Title: 5579977 (NEDD8-activating enzyme E1 regulatory subunit) in Aedes aegypti

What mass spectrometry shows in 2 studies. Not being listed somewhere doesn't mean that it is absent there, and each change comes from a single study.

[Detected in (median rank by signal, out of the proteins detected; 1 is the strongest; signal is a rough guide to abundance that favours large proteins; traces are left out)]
Aag-2 cells  no. 700 of 1400 (1 study)
testis (Aedes aegypti with Wolbachia pipientis)  no. 930 of 2400 (1 study)
embryo (Aedes aegypti with Wolbachia pipientis)  no. 700 of 1000 (1 study)